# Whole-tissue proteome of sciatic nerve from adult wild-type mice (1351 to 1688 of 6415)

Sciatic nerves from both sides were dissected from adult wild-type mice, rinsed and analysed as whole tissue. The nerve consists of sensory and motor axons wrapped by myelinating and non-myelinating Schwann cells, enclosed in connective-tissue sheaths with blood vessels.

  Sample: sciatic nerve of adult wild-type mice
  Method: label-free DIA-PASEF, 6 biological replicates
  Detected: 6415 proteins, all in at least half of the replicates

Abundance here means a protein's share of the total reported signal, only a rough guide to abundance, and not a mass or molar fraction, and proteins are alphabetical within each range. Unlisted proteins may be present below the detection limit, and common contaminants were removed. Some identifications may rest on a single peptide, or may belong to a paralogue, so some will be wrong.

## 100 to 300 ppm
Alpha-1B-glycoprotein (A1bg) [Q19LI2]; ATP-dependent translocase ABCB1 (Abcb1a) [P21447]; Cytoplasmic aconitate hydratase (Aco1) [P28271]; Beta-centractin (Actr1b) [Q8R5C5]; Actin filament-associated protein 1-like 2 (Afap1l2) [Q5DTU0]; Putative adenosylhomocysteinase 3 (Ahcyl2) [Q68FL4]; Delta-aminolevulinic acid dehydratase (Alad) [P10518]; Coatomer subunit delta (Arcn1) [Q5XJY5]; Rho GTPase-activating protein 1 (Arhgap1) [Q5FWK3]; Acid ceramidase (Asah1) [Q9WV54]; Plasma membrane calcium-transporting ATPase 2 (Atp2b2) [Q9R0K7]; Plasma membrane calcium-transporting ATPase 4 (Atp2b4) [Q6Q477]; V-type proton ATPase subunit G 1 (Atp6v1g1) [Q9CR51]; Zinc-alpha-2-glycoprotein (Azgp1) [Q64726]; Calcium-dependent secretion activator 1 (Cadps) [Q80TJ1]; Copper chaperone for superoxide dismutase (Ccs) [Q9WU84]; Protein CDV3 (Cdv3) [Q4VAA2]; Charged multivesicular body protein 2a (Chmp2a) [Q9DB34]; Cysteine and histidine-rich domain-containing protein 1 (Chordc1) [Q9D1P4]; COP9 signalosome complex subunit 8 (Cops8) [Q8VBV7]; Cytochrome c oxidase subunit 5A, mitochondrial (Cox5a) [P12787]; Tyrosine-protein kinase CSK (Csk) [P41241]; Catenin alpha-3 (Ctnna3) [Q65CL1]; Cytochrome b5 type B (Cyb5b) [Q9CQX2]; Dolichyl-diphosphooligosaccharide--protein glycosyltransferase 48 kDa subunit (Ddost) [O54734].
DnaJ homolog subfamily B member 1 (Dnajb1) [Q9QYJ3]; Dynein light chain roadblock-type 1 (Dynlrb1) [P62627]; Early endosome antigen 1 (Eea1) [Q8BL66]; Eukaryotic translation initiation factor 3 subunit A (Eif3a) [P23116]; Bifunctional glutamate/proline--tRNA ligase (Eprs1) [Q8CGC7]; Erlin-1 (Erlin1/Erlin2) [Q91X78]; Erlin-2 (Erlin2) [Q8BFZ9]; RNA-binding protein EWS (Ewsr1) [Q61545]; FAST kinase domain-containing protein 2, mitochondrial (Fastkd2) [Q922E6]; FERM domain-containing protein 8 (Frmd8) [Q3UFK8]; Gamma-aminobutyric acid receptor-associated protein-like 2 (Gabarapl2) [P60521]; 1,4-alpha-glucan-branching enzyme (Gbe1) [Q9D6Y9]; ARF GTPase-activating protein GIT1 (Git1) [Q68FF6]; Gap junction beta-1 protein (Gjb1) [P28230]; Glypican-1 (Gpc1) [Q9QZF2]; Guanylate kinase (Guk1) [Q64520]; H2-D1; Probable helicase with zinc finger domain (Helz) [Q6DFV5]; Heterogeneous nuclear ribonucleoprotein M (Hnrnpm) [Q9D0E1]; Inhibitor of nuclear factor kappa-B kinase-interacting protein (Ikbip) [Q9DBZ1]; Inositol 1,4,5-trisphosphate-gated calcium channel ITPR3 (Itpr3) [P70227]; Junction plakoglobin (Jup) [Q02257]; Prolow-density lipoprotein receptor-related protein 1 (Lrp1) [Q91ZX7]; Leucine-rich repeat-containing protein 57 (Lrrc57) [Q9D1G5]; Latent-transforming growth factor beta-binding protein 4 (Ltbp4) [Q8K4G1].
Acyl-protein thioesterase 2 (Lypla2) [Q9WTL7]; Microtubule-associated protein RP/EB family member 1 (Mapre1) [Q61166]; Methyl-CpG-binding protein 2 (Mecp2) [Q9Z2D6]; Nuclear receptor coactivator 5 (Ncoa5) [Q91W39]; Adaptin ear-binding coat-associated protein 1 (Necap1) [Q9CR95]; Nuclear mitotic apparatus protein 1 (Numa1) [E9Q7G0]; Oxysterol-binding protein-related protein 3 (Osbpl3) [Q9DBS9]; Palmdelphin (Palmd) [Q9JHU2]; Poly(ADP-ribose) glycohydrolase (Parg) [O88622]; 28 kDa heat- and acid-stable phosphoprotein (Pdap1) [Q3UHX2]; Programmed cell death protein 10 (Pdcd10) [Q8VE70]; Phosphoethanolamine/phosphocholine phosphatase (Phospho1) [Q8R2H9]; 1-phosphatidylinositol 4,5-bisphosphate phosphodiesterase beta-3 (Plcb3) [P51432]; Phosphomannomutase 1 (Pmm1) [O35621]; Serum paraoxonase/lactonase 3 (Pon3) [Q62087]; Inorganic pyrophosphatase 2, mitochondrial (Ppa2) [Q91VM9]; Serine/threonine-protein phosphatase with EF-hands 1 (Ppef1) [O35655]; Peptidyl-prolyl cis-trans isomerase D (Ppid) [Q9CR16]; cAMP-dependent protein kinase type II-alpha regulatory subunit (Prkar2a) [P12367]; Vitamin K-dependent protein C (Proc) [P33587]; Exopolyphosphatase PRUNE1 (Prune1) [Q8BIW1]; 26S proteasome regulatory subunit 6A (Psmc3) [O88685]; 26S proteasome non-ATPase regulatory subunit 12 (Psmd12) [Q9D8W5]; 26S proteasome non-ATPase regulatory subunit 5 (Psmd5) [Q8BJY1]; Rab3 GTPase-activating protein non-catalytic subunit (Rab3gap2) [Q8BMG7].
Large ribosomal subunit protein eL28 (Rpl28) [P41105]; Large ribosomal subunit protein eL30 (Rpl30) [P62889]; Small ribosomal subunit protein uS8 (Rps15a) [P62245]; RuvB-like 1 (Ruvbl1) [P60122]; Myotubularin-related protein 13 (Sbf2) [E9PXF8]; Secernin-3 (Scrn3) [Q3TMH2]; Mitochondrial 2-oxoglutarate/malate carrier protein (Slc25a11) [Q9CR62]; Mitochondrial carnitine/acylcarnitine carrier protein (Slc25a20) [Q9Z2Z6]; Long-chain fatty acid transport protein 1 (Slc27a1) [Q60714]; E3 ubiquitin-protein ligase SMURF1 (Smurf1) [Q9CUN6]; Spectrin beta chain, erythrocytic (Sptb/Sptbn1) [P15508]; Sulfide:quinone oxidoreductase, mitochondrial (Sqor) [Q9R112]; Serine/arginine-rich splicing factor 2 (Srsf2) [Q62093]; START domain-containing protein 10 (Stard10) [Q9JMD3]; StAR-related lipid transfer protein 9 (Stard9) [Q80TF6]; Heterogeneous nuclear ribonucleoprotein Q (Syncrip) [Q7TMK9]; Transport and Golgi organization 2 homolog (Tango2) [P54797]; TAR DNA-binding protein 43 (Tardbp) [Q921F2]; Tubulin-specific chaperone A (Tbca) [P48428]; Thrombospondin-4 (Thbs4) [Q9Z1T2]; Tubulointerstitial nephritis antigen-like (Tinagl1) [Q99JR5]; TIP41-like protein (Tiprl) [Q8BH58]; Transmembrane emp24 domain-containing protein 9 (Tmed9) [Q99KF1]; Transmembrane protein 205 (Tmem205) [Q91XE8]; 182 kDa tankyrase-1-binding protein (Tnks1bp1) [P58871].
Transcription intermediary factor 1-beta (Trim28) [Q62318]; Tetratricopeptide repeat protein 9A (Ttc9) [Q3V038]; Tubulin beta-6 chain (Tubb6) [Q922F4]; Twinfilin-1 (Twf1) [Q91YR1]; Ubiquitin-conjugating enzyme E2 D2 (Ube2d2) [P62838]; Ubiquitin carboxyl-terminal hydrolase isozyme L3 (Uchl3) [Q9JKB1]; General vesicular transport factor p115 (Uso1) [Q9Z1Z0]; Ubiquitin carboxyl-terminal hydrolase 9X (Usp9x) [P70398]; Vacuolar protein sorting-associated protein VTA1 homolog (Vta1) [Q9CR26]; Exportin-1 (Xpo1) [Q6P5F9].

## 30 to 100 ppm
ATP-binding cassette sub-family E member 1 (Abce1) [P61222]; Broad substrate specificity ATP-binding cassette transporter ABCG2 (Abcg2) [Q7TMS5]; Lysophosphatidylserine lipase ABHD12 (Abhd12) [Q99LR1]; Acetyl-CoA carboxylase 1 (Acaca) [Q5SWU9]; Short/branched chain specific acyl-CoA dehydrogenase, mitochondrial (Acadsb) [Q9DBL1]; Disintegrin and metalloproteinase domain-containing protein 23 (Adam23) [Q9R1V7]; Alcohol dehydrogenase 1 (Adh1) [P00329]; Mitochondrial inner membrane m-AAA protease component AFG3L2 (Afg3l2) [Q8JZQ2]; Apoptosis-inducing factor 1, mitochondrial (Aifm1) [Q9Z0X1]; AH receptor-interacting protein (Aip) [O08915]; Aflatoxin B1 aldehyde reductase member 2 (Akr7a2) [Q8CG76].
Aldehyde dehydrogenase family 3 member A2 (Aldh3a2) [P47740]; AMP deaminase 2 (Ampd2) [Q9DBT5]; Ankyrin-2 (Ank2) [Q8C8R3]; Rabankyrin-5 (Ankfy1) [Q810B6]; Acylamino-acid-releasing enzyme (Apeh) [Q8R146]; Apoptosis inhibitor 5 (Api5) [O35841]; Apolipoprotein C-III (Apoc3) [P33622]; DCC-interacting protein 13-alpha (Appl1) [Q8K3H0]; Serine/threonine-protein kinase A-Raf (Araf) [P04627]; Arf-GAP with Rho-GAP domain, ANK repeat and PH domain-containing protein 1 (Arap1) [Q4LDD4]; ADP-ribosylation factor 6 (Arf6) [P62331].
Rho guanine nucleotide exchange factor 40 (Arhgef40) [Q3UPH7]; ADP-ribosylation factor-like protein 2 (Arl2) [Q9D0J4]; Armadillo-like helical domain-containing protein 3 (Armh3) [Q6PD19]; Aspartyl/asparaginyl beta-hydroxylase (Asph) [Q8BSY0]; Ubiquitin-like-conjugating enzyme ATG3 (Atg3) [Q9CPX6]; Cysteine protease ATG4B (Atg4b) [Q8BGE6]; V-type proton ATPase subunit D (Atp6v1d) [P57746]; V-type proton ATPase subunit F (Atp6v1f) [Q9D1K2]; Calcium homeostasis modulator protein 5 (Calhm5) [Q8R100]; Calcium/calmodulin-dependent protein kinase type II subunit beta (Camk2b/Camk2g) [P28652]; Cerebellin-4 (Cbln4) [Q8BME9].
Coiled-coil and C2 domain-containing protein 1B (Cc2d1b) [Q8BRN9]; Scavenger receptor cysteine-rich type 1 protein M130 (Cd163) [Q2VLH6]; Cdc42 effector protein 4 (Cdc42ep4) [Q9JM96]; Cadherin-13 (Cdh13) [Q9WTR5]; CDP-diacylglycerol--inositol 3-phosphatidyltransferase (Cdipt) [Q8VDP6]; Cell cycle exit and neuronal differentiation protein 1 (Cend1) [Q9JKC6]; Centromere protein V (Cenpv) [Q9CXS4]; CLIP-associating protein 2 (Clasp2) [Q8BRT1]; Collagen alpha-1(IV) chain (Col4a1) [P02463]; Collagen alpha-6(VI) chain (Col6a6) [Q8C6K9]; Coatomer subunit alpha (Copa) [Q8CIE6].
COP9 signalosome complex subunit 2 (Cops2) [P61202]; Coronin-1B (Coro1b) [Q9WUM3]; Coronin-7 (Coro7) [Q9D2V7]; Cleavage and polyadenylation specificity factor subunit 7 (Cpsf7) [Q8BTV2]; Cysteine-rich protein 1 (Crip1) [P63254]; Quinone oxidoreductase-like protein 1 (Cryzl1) [Q921W4]; Cysteine sulfinic acid decarboxylase (Csad) [Q9DBE0]; Casein kinase II subunit beta (Csnk2b) [P67871]; Dipeptidyl peptidase 1 (Ctsc) [P97821]; NADH-cytochrome b5 reductase 1 (Cyb5r1) [Q9DB73]; CXXC motif containing zinc binding protein (Czib) [Q8BHG2].
Dolichyl-diphosphooligosaccharide--protein glycosyltransferase subunit DAD1 (Dad1) [P61804]; Dynactin subunit 3 (Dctn3) [Q9Z0Y1]; Dynactin subunit 4 (Dctn4) [Q8CBY8]; DNA damage-binding protein 1 (Ddb1) [Q3U1J4]; Probable ATP-dependent RNA helicase DDX17 (Ddx17/Ddx5) [Q501J6]; Trans-1,2-dihydrobenzene-1,2-diol dehydrogenase (Dhdh) [Q9DBB8]; Dihydroorotate dehydrogenase (quinone), mitochondrial (Dhodh) [O35435]; DnaJ homolog subfamily A member 1 (Dnaja1) [P63037]; DnaJ homolog subfamily A member 2 (Dnaja2) [Q9QYJ0]; Ethylmalonyl-CoA decarboxylase (Echdc1) [Q9D9V3]; EGF-containing fibulin-like extracellular matrix protein 1 (Efemp1) [Q8BPB5].
EF-hand domain-containing protein D2 (Efhd2) [Q9D8Y0]; Eukaryotic translation initiation factor 2 subunit 3, X-linked (Eif2s3x) [Q9Z0N1]; Eukaryotic translation initiation factor 3 subunit G (Eif3g) [Q9Z1D1]; Eukaryotic translation initiation factor 4B (Eif4b) [Q8BGD9]; Eukaryotic translation initiation factor 4 gamma 1 (Eif4g1) [Q6NZJ6]; Eukaryotic translation initiation factor 6 (Eif6) [O55135]; ELAV-like protein 1 (Elavl1) [P70372]; Elongin-B (Elob) [P62869]; Echinoderm microtubule-associated protein-like 1 (Eml1) [Q05BC3]; Glutamyl aminopeptidase (Enpep) [P16406]; Exosome complex component RRP45 (Exosc9) [Q9JHI7].
Fumarylacetoacetase (Fah) [P35505]; Ferrochelatase, mitochondrial (Fech) [P22315]; Four and a half LIM domains protein 2 (Fhl2) [O70433]; Dimethylaniline monooxygenase [N-oxide-forming] 2 (Fmo2) [Q8K2I3]; Ketosamine-3-kinase (Fn3krp) [Q8K274]; Protein farnesyltransferase subunit beta (Fntb) [Q8K2I1]; Trifunctional purine biosynthetic protein adenosine-3 (Gart) [Q64737]; Guanylate-binding protein 4 (Gbp4) [A4UUI3]; Ganglioside GM2 activator (Gm2a) [Q60648]; Glutathione reductase, mitochondrial (Gsr) [P47791]; Very-long-chain (3R)-3-hydroxyacyl-CoA dehydratase 3 (Hacd3) [Q8K2C9].
Hyaluronan synthase 1 (Has1) [Q61647]; Vigilin (Hdlbp) [Q8VDJ3]; 3-hydroxyisobutyryl-CoA hydrolase, mitochondrial (Hibch) [Q8QZS1]; Adenosine 5'-monophosphoramidase HINT3 (Hint3) [Q9CPS6]; Heterogeneous nuclear ribonucleoproteins C1/C2 (Hnrnpc) [Q9Z204]; 3-keto-steroid reductase/17-beta-hydroxysteroid dehydrogenase 7 (Hsd17b7) [O88736]; Hypoxia up-regulated protein 1 (Hyou1) [Q9JKR6]; Isoamyl acetate-hydrolyzing esterase 1 homolog (Iah1) [Q9DB29]; Immunoglobulin superfamily member 8 (Igsf8) [Q8R366]; Inter alpha-trypsin inhibitor, heavy chain 4 (Itih4) [A6X935]; Potassium voltage-gated channel subfamily A member 1 (Kcna1) [P16388].
Kinesin heavy chain isoform 5C (Kif5c) [P28738]; Kin of IRRE-like protein 1 (Kirrel1) [Q80W68]; Neural cell adhesion molecule L1 (L1cam) [P11627]; Galectin-3 (Lgals3) [P16110]; LIM and senescent cell antigen-like-containing domain protein 1 (Lims1) [Q99JW4]; Lamin-B2 (Lmnb2) [P21619]; Lipoma-preferred partner homolog (Lpp) [Q8BFW7]; Leucine-rich repeat-containing protein 59 (Lrrc59) [Q922Q8]; Acyl-protein thioesterase 1 (Lypla1) [P97823]; Core histone macro-H2A.2 (Macroh2a2) [Q8CCK0]; Membrane-associated guanylate kinase, WW and PDZ domain-containing protein 1 (Magi1) [Q6RHR9].
Mitogen-activated protein kinase kinase kinase 19 (Map3k19) [E9Q3S4]; Methylcrotonoyl-CoA carboxylase subunit alpha, mitochondrial (Mccc1) [Q99MR8]; Malignant T-cell-amplified sequence 1 (Mcts1) [Q9DB27]; Monoglyceride lipase (Mgll) [O35678]; Myosin phosphatase Rho-interacting protein (Mprip) [P97434]; Mitochondrial carrier homolog 2 (Mtch2) [Q791V5]; Protein LYRIC (Mtdh) [Q80WJ7]; Monofunctional C1-tetrahydrofolate synthase, mitochondrial (Mthfd1l) [Q3V3R1]; Unconventional myosin-Ib (Myo1b) [P46735]; Alpha-N-acetylgalactosaminidase (Naga) [Q9QWR8]; Nicotinate phosphoribosyltransferase (Naprt) [Q8CC86].
ATP-dependent (S)-NAD(P)H-hydrate dehydratase (Naxd) [Q9CZ42]; Nck-associated protein 1 (Nckap1) [P28660]; Acyl carrier protein, mitochondrial (Ndufab1) [Q9CR21]; NADH dehydrogenase [ubiquinone] 1 beta subcomplex subunit 4 (Ndufb4) [Q9CQC7]; NADH dehydrogenase [ubiquinone] 1 beta subcomplex subunit 6 (Ndufb6) [Q3UIU2]; NADH dehydrogenase [ubiquinone] 1 beta subcomplex subunit 7 (Ndufb7) [Q9CR61]; NADH dehydrogenase [ubiquinone] 1 beta subcomplex subunit 8, mitochondrial (Ndufb8) [Q9D6J5]; NADH dehydrogenase [ubiquinone] 1 beta subcomplex subunit 9 (Ndufb9) [Q9CQJ8]; NADH dehydrogenase [ubiquinone] iron-sulfur protein 7, mitochondrial (Ndufs7) [Q9DC70]; E3 ubiquitin-protein ligase NEDD4-like (Nedd4l) [Q8CFI0]; Serine/threonine-protein kinase Nek7 (Nek7) [Q9ES74].
Omega-amidase NIT2 (Nit2) [Q9JHW2]; Neuronal pentraxin-2 (Nptx2) [O70340]; Sterol-4-alpha-carboxylate 3-dehydrogenase, decarboxylating (Nsdhl) [Q9R1J0]; 5'-nucleotidase (Nt5e) [Q61503]; Netrin-4 (Ntn4) [Q9JI33]; Nuclear pore complex protein Nup107 (Nup107) [Q8BH74]; NXPE family member 4 (Nxpe4) [Q52KP5]; 5-oxoprolinase (Oplah) [Q8K010]; Papilin (Papln) [Q9EPX2]; Pterin-4-alpha-carbinolamine dehydratase (Pcbd1) [P61458]; Propionyl-CoA carboxylase beta chain, mitochondrial (Pccb) [Q99MN9].
Pyruvate dehydrogenase protein X component, mitochondrial (Pdhx) [Q8BKZ9]; PDZ and LIM domain protein 1 (Pdlim1) [O70400]; Peptidase inhibitor 16 (Pi16) [Q9ET66]; Pirin (Pir) [Q9D711]; Perilipin-4 (Plin4) [O88492]; Serum paraoxonase/arylesterase 1 (Pon1) [P52430]; Phosphopantothenate--cysteine ligase (Ppcs) [Q8VDG5]; Protein phosphatase 1F (Ppm1f) [Q8CGA0]; Protein phosphatase methylesterase 1 (Ppme1) [Q8BVQ5]; Serine/threonine-protein phosphatase PP1-gamma catalytic subunit (Ppp1cc) [P63087]; Serine/threonine-protein phosphatase 2A 56 kDa regulatory subunit beta isoform (Ppp2r5b) [Q6PD28].
Palmitoyl-protein thioesterase 1 (Ppt1) [O88531]; PRA1 family protein 2 (Praf2) [Q9JIG8]; cAMP-dependent protein kinase catalytic subunit alpha (Prkaca/Prkacb) [P05132]; cAMP-dependent protein kinase type II-beta regulatory subunit (Prkar2b) [P31324]; PC4 and SFRS1-interacting protein (Psip1) [Q99JF8]; Proteasome subunit alpha type-2 (Psma2) [P49722]; 26S proteasome regulatory subunit 4 (Psmc1) [P62192]; 26S proteasome regulatory subunit 6B (Psmc4) [P54775]; 26S proteasome non-ATPase regulatory subunit 13 (Psmd13) [Q9WVJ2]; 26S proteasome non-ATPase regulatory subunit 2 (Psmd2) [Q8VDM4]; 26S proteasome non-ATPase regulatory subunit 4 (Psmd4) [O35226].
Prostacyclin synthase (Ptgis) [O35074]; Tyrosine-protein phosphatase non-receptor type 23 (Ptpn23) [Q6PB44]; Receptor-type tyrosine-protein phosphatase F (Ptprf) [A2A8L5]; Ras-related protein Rab-35 (Rab35) [Q6PHN9]; Guanine nucleotide exchange factor MSS4 (Rabif) [Q91X96]; UV excision repair protein RAD23 homolog A (Rad23a/Rad23b) [P54726]; Ras-related protein Ral-B (Ralb) [Q9JIW9]; Arginine--tRNA ligase, cytoplasmic (Rars1) [Q9D0I9]; RNA-binding motif protein, X chromosome (Rbmx/Rbmxl1) [Q9WV02]; Large ribosomal subunit protein uL11 (Rpl12) [P35979]; Large ribosomal subunit protein eL24 (Rpl24) [Q8BP67].
Small ribosomal subunit protein eS10 (Rps10) [P63325]; Small ribosomal subunit protein eS12 (Rps12) [P63323]; Small ribosomal subunit protein eS17 (Rps17) [P63276]; Small ribosomal subunit protein eS24 (Rps24) [P62849]; Small ribosomal subunit protein eS27 (Rps27/Rps27l) [Q6ZWU9]; Ribosomal protein S6 kinase alpha-3 (Rps6ka3) [P18654]; Small ribosomal subunit protein eS7 (Rps7) [P62082]; RuvB-like 2 (Ruvbl2) [Q9WTM5]; RWD domain-containing protein 1 (Rwdd1) [Q9CQK7]; Protein S100-A11 (S100a11) [P50543]; Protein S100-A13 (S100a13) [P97352].
Deoxynucleoside triphosphate triphosphohydrolase SAMHD1 (Samhd1) [Q60710]; Saccharopine dehydrogenase-like oxidoreductase (Sccpdh) [Q8R127]; Heparin cofactor 2 (Serpind1) [P49182]; Pigment epithelium-derived factor (Serpinf1) [P97298]; Sideroflexin-1 (Sfxn1) [Q99JR1]; Small glutamine-rich tetratricopeptide repeat-containing protein alpha (Sgta) [Q8BJU0]; Small glutamine-rich tetratricopeptide repeat-containing protein beta (Sgtb) [Q8VD33]; Endophilin-B2 (Sh3glb2) [Q8R3V5]; NAD-dependent protein deacylase sirtuin-5, mitochondrial (Sirt5) [Q8K2C6]; Mitochondrial glutamate carrier 1 (Slc25a22) [Q9D6M3]; U1 small nuclear ribonucleoprotein 70 kDa (Snrnp70) [Q62376].
Small nuclear ribonucleoprotein Sm D2 (Snrpd2) [P62317]; Beta-2-syntrophin (Sntb2) [Q61235]; Sorting nexin-5 (Snx5) [Q9D8U8]; Extracellular superoxide dismutase [Cu-Zn] (Sod3) [O09164]; Serine/arginine repetitive matrix protein 2 (Srrm2) [Q8BTI8]; Translocon-associated protein subunit alpha (Ssr1) [Q9CY50]; Signal transducer and activator of transcription 1 (Stat1) [P42225]; Surfeit locus protein 4 (Surf4) [Q64310]; Synapsin-1 (Syn1/Syn2) [O88935]; Transforming acidic coiled-coil-containing protein 1 (Tacc1) [Q6Y685]; Thimet oligopeptidase (Thop1) [Q8C1A5].
Tropomodulin-1 (Tmod1) [P49813]; Protein O-mannosyl-transferase TMTC3 (Tmtc3) [Q8BRH0]; Toll-interacting protein (Tollip) [Q9QZ06]; Mitochondrial import receptor subunit TOM70 (Tomm70) [Q9CZW5]; Cdc42-interacting protein 4 (Trip10) [Q8CJ53]; Tumor susceptibility gene 101 protein (Tsg101) [Q61187]; Tau-tubulin kinase 1 (Ttbk1) [Q6PCN3]; Ubiquitin-like modifier-activating enzyme 5 (Uba5) [Q8VE47]; Ubiquitin domain-containing protein UBFD1 (Ubfd1) [Q78JW9]; 2-hydroxyacylsphingosine 1-beta-galactosyltransferase (Ugt8) [Q64676]; Ubiquitin carboxyl-terminal hydrolase 15 (Usp15) [Q8R5H1].
Vesicle-associated membrane protein 1 (Vamp1) [Q62442]; Vacuolar protein sorting-associated protein 4B (Vps4b) [P46467]; Xanthine dehydrogenase/oxidase (Xdh) [Q00519]; Xaa-Pro aminopeptidase 2 (Xpnpep2) [B1AVD1]; Y-box-binding protein 3 (Ybx3) [Q9JKB3]; Tyrosine-protein kinase Yes (Yes1) [Q04736]; Synaptobrevin homolog YKT6 (Ykt6) [Q9CQW1]; Zinc finger C2HC domain-containing protein 1A (Zc2hc1a) [Q8BJH1].